**BCAL2973 (Exported protein), Burkholderia cenocepacia**

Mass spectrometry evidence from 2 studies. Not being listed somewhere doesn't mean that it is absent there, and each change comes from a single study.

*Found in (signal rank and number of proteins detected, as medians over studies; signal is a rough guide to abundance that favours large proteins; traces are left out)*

- cultured cells | no. 1200 of 1800 (1 study)

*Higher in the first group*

- OGC deletion vs wild type, in Burkholderia cenocepacia K56-2 whole cells grown in LB: 1.7x (n=5)
- pglL and OGC double deletion vs wild type, in Burkholderia cenocepacia K56-2 whole cells grown in LB: 1.8x (n=5)